Title: FGD3, FYVE, RhoGEF and PH domain containing 3 in Sus scrofa [A0A5G2RLM1]

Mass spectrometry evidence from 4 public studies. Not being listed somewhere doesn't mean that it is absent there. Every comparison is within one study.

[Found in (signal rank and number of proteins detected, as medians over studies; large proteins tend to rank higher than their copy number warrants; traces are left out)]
pancreas; rank 2000 of 6000 (1 study)
ileum; rank 1800 of 3300 (1 study)
peripheral blood mononuclear cells; rank 1800 of 2800 (1 study)
duodenum; rank 2100 of 3500 (1 study)
jejunum; rank 2200 of 3500 (1 study)
pancreatic ductal organoids; rank 5700 of 8300 (1 study)